# 2,3,4,5-tetrahydropyridine-2,6-dicarboxylate N-succinyltransferase (dapD), Gluconacetobacter diazotrophicus

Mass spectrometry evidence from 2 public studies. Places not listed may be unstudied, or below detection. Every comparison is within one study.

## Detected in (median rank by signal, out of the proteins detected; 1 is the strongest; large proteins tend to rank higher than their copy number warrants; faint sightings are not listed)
- cultured cells | no. 400 of 690 (1 study)

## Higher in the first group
- Gluconacetobacter diazotrophicus PAL5 cells grown to exponential phase; 2.5 mM CoCl2 vs untreated: 1.6× (n=3)
- Gluconacetobacter diazotrophicus PAL5 cell cultures; 3.5 mM zinc chloride (12 h) vs untreated: 2.6× (n=3)